Title: Macaca mulatta Tubulin polymerization-promoting protein (TPPP) [F6YD17]

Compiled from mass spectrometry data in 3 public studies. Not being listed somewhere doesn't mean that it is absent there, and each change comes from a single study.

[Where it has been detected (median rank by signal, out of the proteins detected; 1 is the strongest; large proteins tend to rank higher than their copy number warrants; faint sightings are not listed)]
- frontal pole: no. 57 of 6000 (1 study)
- hypothalamus: no. 59 of 6100 (1 study)
- supramarginal gyrus: no. 88 of 6200 (1 study)
- superior temporal gyrus: no. 94 of 6000 (1 study)
- hippocampus: no. 110 of 5800 (1 study)
- dorsolateral prefrontal cortex: no. 56 of 1100 (1 study)
- primary visual cortex: no. 74 of 1200 (1 study)
- entorhinal cortex: no. 77 of 1300 (1 study)
- pituitary gland: no. 820 of 7200 (1 study)
- duodenum: no. 1300 of 5900 (1 study)
- ileocecum: no. 1300 of 5300 (1 study)
- fallopian tube: no. 1500 of 6400 (1 study)
- lung: no. 1500 of 6200 (1 study)
- heart: no. 1200 of 3300 (1 study)
- femoral artery: no. 1200 of 3500 (1 study)
- aortic arch: no. 1800 of 4800 (1 study)
- uterus: no. 1800 of 4800 (1 study)
- facial skin: no. 1800 of 3400 (1 study)
- thyroid gland: no. 2200 of 5000 (1 study)
- femoral vein: no. 2100 of 3300 (1 study)
- cecum: no. 3000 of 6500 (1 study)
- carotid artery: no. 2500 of 4500 (1 study)
- adrenal gland: no. 3400 of 7100 (1 study)
- stomach: no. 3600 of 6600 (1 study)
- spleen: no. 3600 of 6400 (1 study)
- liver: no. 3200 of 4900 (1 study)

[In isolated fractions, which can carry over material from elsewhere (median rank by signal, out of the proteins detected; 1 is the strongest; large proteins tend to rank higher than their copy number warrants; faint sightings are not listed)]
- prefrontal cortex, heat-stable fraction: no. 29 of 1200 (1 study)

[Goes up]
- elderly (23-27 years) vs juvenile (3 years) [ovary of female rhesus macaques]: 3.4× (n=4)